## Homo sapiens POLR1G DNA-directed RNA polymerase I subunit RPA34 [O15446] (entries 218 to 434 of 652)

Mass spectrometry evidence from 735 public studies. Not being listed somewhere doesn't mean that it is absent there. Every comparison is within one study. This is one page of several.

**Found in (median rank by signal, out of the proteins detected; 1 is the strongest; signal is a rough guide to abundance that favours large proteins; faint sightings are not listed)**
- Huh7 cells (Homo sapiens with Severe acute respiratory syndrome coronavirus 2)	#2500 of 5900 (2 studies, 2300 to 2800)
- SUIT-2 cells	#1700 of 2500 (1 study)
- kidney endothelial cells	#3100 of 8500 (1 study)
- leukemic stem/progenitor cells	#3000 of 7800 (1 study)
- SK-N-SH cells (Homo sapiens with West Nile virus)	#1900 of 3200 (1 study)
- ECRF24 cells	#1900 of 3300 (1 study)
- renal proximal tubular epithelial cells	#2900 of 7500 (1 study)
- HMC3 cells	#3000 of 8100 (2 studies, 2200 to 3800)
- SK-N-BE(2) cells	#2700 of 6600 (2 studies, 2400 to 3000)
- A549 cells (Homo sapiens with Severe acute respiratory syndrome coronavirus 2)	#2200 of 4100 (4 studies, 1600 to 2400)
- A549 cells (Homo sapiens with Influenza B virus)	#2500 of 5300 (1 study)
- WM-266-4 cells	#1700 of 2500 (1 study)
- A549-ACE2 cells	#2600 of 5700 (3 studies, 1600 to 2600)
- MOLT-4 cells	#2500 of 5600 (2 studies, 2500 to 2600)
- NB1 cells	#3100 of 8300 (2 studies, 2400 to 3800)
- induced hepatocytes	#2600 of 5900 (1 study)
- THP-1 cells	#2600 of 5900 (12 studies, middle half 2300 to 2900)
- SW620 cells	#2800 of 6700 (4 studies, 2200 to 3400)
- fibroblasts	#2800 of 6800 (5 studies, 1200 to 3200)
- PL-21 cells	#2600 of 5700 (1 study)
- breast tumor	#2300 of 4600 (1 study)
- mobilized peripheral blood CD34+ cells	#3100 of 8300 (1 study)
- cholangiocytes	#3000 of 7500 (1 study)
- U251 cells	#2800 of 6600 (2 studies, 2400 to 3300)
- T cells	#2200 of 4200 (4 studies, 1700 to 3500)
- BE(2)-C cells	#2600 of 5400 (2 studies, 2200 to 2900)
- hTERT RPE-1 cells	#2900 of 7100 (3 studies, 1800 to 3100)
- AGS cells	#2500 of 5300 (3 studies, 1800 to 2800)
- ES-2 cells	#2400 of 4800 (1 study)
- OV81.2 cells	#3000 of 7200 (1 study)
- HPDE cells	#1800 of 2500 (1 study)
- A-498 cells	#2600 of 5300 (2 studies, 2000 to 3100)
- SCC-25 cells	#2000 of 3300 (1 study)
- Expi293F cells	#2000 of 3400 (1 study)
- T47D cells	#2700 of 5900 (3 studies, 2500 to 3800)
- KM12L4a cells	#2600 of 5600 (1 study)
- Caki-1 cells	#2100 of 3400 (1 study)
- MNT-1 cells	#2700 of 5800 (2 studies, 2000 to 3400)
- BT-20 cells	#3200 of 8100 (1 study)
- aortic endothelial cells	#3300 of 8600 (1 study)
- OVCAR-3 cells	#3300 of 8700 (2 studies, 2100 to 4500)
- HSC-6 cells	#2000 of 3200 (1 study)
- OCI-AML5 cells	#2700 of 5900 (1 study)
- stem cell-derived islets	#2500 of 4700 (1 study)
- Ramos cells	#2400 of 4500 (5 studies, 1700 to 3100)
- OCI-AML3 cells	#2400 of 4300 (3 studies, 1800 to 2900)
- JeKo-1 cells	#2700 of 5500 (1 study)
- A549 cells (Homo sapiens with Influenza A virus)	#3000 of 7100 (4 studies, 2100 to 5800)
- neural progenitor cells	#3100 of 7500 (2 studies, 3000 to 3300)
- HEL92.1.7 cells	#2800 of 5800 (1 study)
- KM12C cells	#3000 of 6800 (1 study)
- HT-1080 cells	#2500 of 4600 (4 studies, 2100 to 3100)
- BT40 cells	#2500 of 4600 (1 study)
- breast	#2800 of 5900 (1 study)
- GP2d cells	#2900 of 6200 (1 study)
- JSQ-3 cells	#2100 of 3300 (1 study)
- SET-2 cells	#2800 of 5900 (1 study)
- SIG-M5 cells	#2800 of 5800 (1 study)
- NCI-H2030 cells	#2800 of 5600 (2 studies, 2600 to 2900)
- DLD-1 cells	#2400 of 4200 (8 studies, middle half 2100 to 2600)
- T24 cells	#2000 of 3000 (3 studies, 240 to 2000)
- SQ20B cells	#2100 of 3200 (1 study)
- NCI-H1650 cells	#2200 of 3300 (1 study)
- skin fibroblasts	#2800 of 5700 (3 studies, 2200 to 3600)
- ME-1 cells	#2800 of 5800 (1 study)
- MCF7 and T47D cells	#3200 of 7400 (1 study)
- blood outgrowth endothelial cells	#3400 of 8300 (1 study)
- DU145 cells	#2900 of 6000 (1 study)
- ChiPS4 cells	#2400 of 3900 (1 study)
- CD3+ T cells	#2100 of 3100 (1 study)
- A673 cells	#3000 of 5900 (2 studies, 1500 to 4400)
- SW48 cells	#2200 of 3400 (1 study)
- keratinocytes	#2500 of 4200 (2 studies, 2400 to 2600)
- AC16 cells	#3100 of 6500 (2 studies, 3000 to 3200)
- BT-549 cells	#3000 of 5900 (4 studies, 1900 to 3500)
- lung endothelial cells	#3600 of 8500 (1 study)
- trophoblast stem cells	#2800 of 5200 (2 studies, 2400 to 3200)
- low-grade serous ovarian carcinoma cell lines	#2900 of 5500 (1 study)
- VL-17A cells	#3100 of 6100 (1 study)
- spleen	#2200 of 3200 (1 study)
- Ishikawa cells	#2900 of 5400 (2 studies, 2700 to 3100)
- Ewing sarcoma xenograft tumors (Homo sapiens with Mus musculus)	#2900 of 5600 (1 study)
- Mono-Mac-6 cells	#3000 of 6000 (1 study)
- Caki-2 cells	#2300 of 3300 (1 study)
- PSN1 cells	#3700 of 8900 (1 study)
- HFFF-TERT fibroblasts (Homo sapiens with human cytomegalovirus)	#3400 of 7300 (1 study)
- RKO cells	#2900 of 5200 (3 studies, 2100 to 3500)
- AML cells	#3000 of 5800 (4 studies, 1900 to 4400)
- glioblastoma cells	#3700 of 8700 (2 studies, 3500 to 3900)
- OCI-Ly1 cells	#3600 of 7900 (1 study)
- 143B cells	#2700 of 4500 (1 study)
- liver	#3200 of 6600 (2 studies, 2800 to 3700)
- ML-2 cells	#3100 of 5800 (1 study)
- liver endothelial cells	#3700 of 8400 (1 study)
- CD8+ CAR-T cells	#3200 of 6400 (1 study)
- A375R cells	#3000 of 5600 (1 study)
- A549-hACE2 cells (Homo sapiens with Severe acute respiratory syndrome coronavirus 2)	#3300 of 6700 (1 study)
- ACHN cells	#2400 of 3400 (1 study)
- MelJuSo cells	#3300 of 6700 (1 study)
- Huh7 xenograft tumor (Homo sapiens with Mus musculus)	#2700 of 4400 (1 study)
- tumor pericytes	#3100 of 5600 (1 study)
- Caco-2 cells	#3100 of 5700 (4 studies, 2500 to 4300)
- CCRF-CEM cells	#2500 of 3600 (1 study)
- A431/CCKBR cells	#2500 of 3500 (1 study)
- embryoid bodies	#2900 of 4700 (1 study)
- SH-SY5Y cells	#3600 of 7500 (10 studies, middle half 2800 to 3800)
- foreskin fibroblasts	#4000 of 9000 (1 study)
- acute myeloid leukemia cells	#2800 of 4300 (1 study)
- iPSC-derived cardiomyocyte differentiation culture	#2800 of 4400 (1 study)
- A549-hACE2 cells	#3500 of 6700 (1 study)
- SiHa cells (Homo sapiens with Human papillomavirus type 16)	#2700 of 3900 (1 study)
- SW1463 cells	#3900 of 8600 (1 study)
- AC16 cells (Homo sapiens with Severe acute respiratory syndrome coronavirus 2)	#2800 of 4400 (1 study)
- OVCAR-8 cells	#3400 of 6300 (2 studies, 2600 to 4200)
- cultured cancer cells	#3900 of 8300 (1 study)
- BT-474 cells	#3300 of 5800 (4 studies, 2400 to 3500)
- cardiac endothelial cells	#4000 of 8400 (1 study)
- H4 cells	#3100 of 5100 (1 study)
- tumor	#3400 of 6200 (1 study)
- H9 embryonic stem cells	#2900 of 4600 (1 study)
- OKF6/TERT1 cells	#2800 of 4100 (1 study)
- THP-1 macrophages	#3300 of 5500 (3 studies, 3100 to 3900)
- WaGa cells (Homo sapiens with Merkel cell polyomavirus)	#2800 of 4000 (1 study)
- A1847 cells	#2900 of 4400 (1 study)
- HBEC3-KT cells	#3000 of 4600 (1 study)
- VCaP cells	#3500 of 6300 (2 studies, 3100 to 3900)
- cervical squamous cell carcinoma cells	#3500 of 6300 (1 study)
- glioma stem cells	#4100 of 8500 (2 studies, 3200 to 5000)
- endothelial colony forming cells	#4100 of 8300 (1 study)
- THP-1 macrophages (Homo sapiens with Vaccinia virus)	#3800 of 7200 (1 study)
- HFFF2 cells (Homo sapiens with Human betaherpesvirus 5)	#3700 of 6800 (1 study)
- LS1034 cells	#4000 of 7900 (1 study)
- liver metastasis	#3800 of 7000 (1 study)
- LX-2 cells	#3800 of 7300 (2 studies, 3000 to 4700)
- granulosa cells	#3200 of 5200 (2 studies, 3000 to 3500)
- ARPE-19 cells	#4100 of 8300 (1 study)
- LNCaP AI cells	#3700 of 6700 (1 study)
- ovarian tumor	#4100 of 8100 (2 studies, 3800 to 4400)
- N/TERT keratinocytes	#3100 of 4700 (1 study)
- HepAD38 cells	#3000 of 4400 (1 study)
- Caco-2 cells (Homo sapiens with Severe acute respiratory syndrome coronavirus 2)	#3300 of 5100 (4 studies, 2700 to 3400)
- dermal fibroblasts	#3600 of 6200 (4 studies, 2400 to 5800)
- aortic smooth muscle cells	#3300 of 5300 (1 study)
- fibroblasts (Homo sapiens with human cytomegalovirus)	#3700 of 6600 (1 study)
- MM6 cells	#3600 of 5900 (1 study)
- NCI-H1975 cells	#4200 of 7900 (1 study)
- DAOY cells	#3600 of 5900 (2 studies, 2900 to 4400)
- RPE1 cells	#3300 of 5100 (2 studies, 3100 to 3600)
- THP-1 cells (Homo sapiens with Semliki Forest virus)	#3300 of 4900 (1 study)
- umbilical vein endothelial cells	#3600 of 5900 (2 studies)
- UM-UC-3 cells	#3400 of 5200 (1 study)
- KCNR cells	#4400 of 8700 (1 study)
- pancreatic neuroendocrine neoplasm	#4000 of 7000 (1 study)
- NB4 cells	#3700 of 6000 (1 study)
- DKFZ-BT40 cells	#3600 of 5600 (1 study)
- iPSC-derived myoblasts	#3600 of 5700 (1 study)
- BEAS-2B cells	#3400 of 5200 (2 studies, 1600 to 5300)
- CaOV3 cells	#3400 of 5000 (1 study)
- naive T cells	#3600 of 5400 (1 study)
- exocrine pancreas	#4000 of 6700 (1 study)
- WM239A cells	#4200 of 7200 (1 study)
- iPSC-derived midbrain progenitor cells	#4100 of 6700 (1 study)
- skin tumor	#4000 of 6500 (1 study)
- 2-cell embryo	#3900 of 6100 (1 study)
- colorectal tumor	#4500 of 8000 (2 studies, 4300 to 4700)
- HFFF2 cells	#4100 of 6700 (1 study)
- OECM-1 cells	#4100 of 6700 (1 study)
- iPSC-derived microglia	#4100 of 6500 (1 study)
- giant cell tumor of bone cells	#4300 of 7000 (1 study)
- T-ALL cells	#4500 of 7500 (1 study)
- midbrain organoids	#4100 of 6300 (1 study)
- BJ-5ta cells	#4200 of 6400 (1 study)
- SKM-1 cells	#4100 of 6000 (1 study)
- jejunal mucosa	#4300 of 6400 (1 study)
- prostate cancer organoids	#4500 of 7100 (1 study)
- iPSC-derived neuronal cells	#4700 of 7600 (1 study)
- Huh7 cells (Homo sapiens with SARS coronavirus)	#4400 of 6500 (1 study)
- iPSC-derived cardiac cells	#4500 of 6800 (1 study)
- colon organoids	#4700 of 7500 (1 study)
- cancer-associated fibroblasts	#4400 of 6400 (1 study)
- Ewing sarcoma cells	#4700 of 7300 (1 study)
- induced neurons	#4900 of 7600 (3 studies, 4200 to 6100)
- proximal tubular epithelial cells	#4400 of 6400 (1 study)
- medulloblastoma	#4900 of 7700 (2 studies, 4300 to 5600)
- osteosarcoma cells	#4800 of 7100 (1 study)
- metastatic pancreatic ductal adenocarcinoma tumor	#4800 of 7000 (1 study)
- lung	#5800 of 9800 (2 studies, 4300 to 7300)
- lentoid bodies	#5500 of 8700 (1 study)
- kidney tubular epithelial cells	#5700 of 9200 (1 study)
- iPSC-derived macrophages	#5800 of 9100 (1 study)
- medulloblastoma tumor	#5700 of 8300 (1 study)
- iPSC-derived neural cells	#5800 of 8300 (1 study)
- Mast97 cells	#6100 of 8700 (1 study)

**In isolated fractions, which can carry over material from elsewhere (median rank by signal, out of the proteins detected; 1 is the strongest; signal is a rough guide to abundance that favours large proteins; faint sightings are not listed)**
- HCT116 cells, nucleoli	#39 of 970 (1 study)
- MDA-MB-231 cells, perchloric acid-soluble fraction	#90 of 540 (1 study)
- HEK293 cells, chromatin	#510 of 4500 (1 study)
- HAP1 cells, nucleus	#400 of 2400 (1 study)
- coronary artery endothelial cells, nucleus	#300 of 1200 (1 study)
- foreskin fibroblasts, nucleus	#600 of 4500 (1 study)
- HEK293 cells, nucleoplasm	#620 of 4000 (1 study)
- MDA-MB-231 cells, nucleus	#700 of 4600 (1 study)
- RPE1 cells, chromatin	#790 of 4600 (1 study)
- HCT116 cells, nucleus	#670 of 2700 (1 study)
- KBM-7 cells, chromatin	#860 of 3200 (1 study)
- HEK293 cells, Sarkosyl-soluble fraction	#890 of 3300 (1 study)
- U2OS cells, chromatin	#950 of 3600 (2 studies, 680 to 1200)
- Huh7 cells, nucleus	#1200 of 4200 (1 study)
- fibroblasts, nucleus (Homo sapiens with Murine respirovirus)	#1600 of 6600 (1 study)
- fibroblasts, nucleus	#1600 of 6600 (1 study)
- HEK293F cells, nucleus	#1500 of 5100 (1 study)

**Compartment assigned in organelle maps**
- nucleus	U2OS cells, Flp-In 293 cells, HEK293 cells, CFBE41o- cells

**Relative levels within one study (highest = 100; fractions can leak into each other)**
- HCC1954 cells 100, SK-BR-3 cells 79, BT-549 cells 73, HCC1937 cells 72, down to HCC70 cells 46
- HCC1937 cells 100, BT-549 cells 99, HCC1599 cells 72, MDA-MB-231 cells 66, down to SUM185PE cells 40
- embryonic stem cells 100, embryoid bodies 66, foreskin fibroblasts 53
- U-937 cells 100, PLB-985 cells 100, MV4-11 cells 83, RS4;11 cells 76, down to SKM-1 cells 21
- ALL-PO cells 100, NALL-1 cells 66, NALM-6 cells 65, TMD5 cells 60, down to TALL-104 cells 30
- KYSE-270 cells 100, SU.86.86 cells 46, COR-L24 cells 29, TT cells 26